== BLVRB (Biliverdin reductase B) in Oryctolagus cuniculus ==

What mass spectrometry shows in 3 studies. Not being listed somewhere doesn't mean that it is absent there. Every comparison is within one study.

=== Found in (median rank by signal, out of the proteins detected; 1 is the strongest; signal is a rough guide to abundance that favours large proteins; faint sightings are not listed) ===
- liver (Oryctolagus cuniculus with Rabbit haemorrhagic disease virus) — rank 350 of 1200 (1 study)
- liver — rank 400 of 970 (2 studies, 320 to 480)
- heart left ventricle — rank 1300 of 4300 (1 study)